7,8-Dihydrofolic acid

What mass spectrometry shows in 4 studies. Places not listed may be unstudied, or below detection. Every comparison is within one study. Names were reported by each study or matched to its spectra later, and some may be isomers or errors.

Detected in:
- MIA PaCa-2 cells (Homo sapiens); 1 study
- hematopoietic stem and progenitor cells (Mus musculus); 1 study
- CD8+ T cells (Mus musculus); 1 study
- embryonic fibroblasts (Mus musculus); 1 study

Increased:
- mouse embryonic fibroblasts; Pten knockout vs wild type: 2.8× (n=3)